Title: NPPB (Natriuretic peptides B), Homo sapiens

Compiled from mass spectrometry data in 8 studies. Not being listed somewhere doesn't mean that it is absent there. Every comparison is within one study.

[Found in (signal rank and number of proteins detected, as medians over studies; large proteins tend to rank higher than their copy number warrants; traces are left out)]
• left ventricle myocardium | rank 830 of 2800 (1 study)
• induced hepatocytes | rank 3100 of 5900 (1 study)
• iPSC-derived cardiomyocytes | rank 3200 of 4900 (2 studies, 2200 to 4300)
• left atrium | rank 3600 of 5300 (1 study)
• right atrium | rank 3600 of 5300 (1 study)

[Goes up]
• induced hepatocytes differentiated from human iPSCs in culture vs human induced pluripotent stem cells | induced hepatocytes vs iPSCs, both control | quantified only in iHep control (n=5)

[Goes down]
• secretome of human fallopian tube secretory epithelial cells expanded in culture from tubal tissue | 5 µM clomiphene citrate (24 h) vs untreated | 4.5× (n=3)
• formalin-fixed paraffin-embedded endomyocardial biopsies from human heart | ATTR amyloidosis vs AL amyloidosis | 3× (n=28)
• human HMC3 microglial cells | narciclasine (24 h) vs DMSO | 4× (n=3)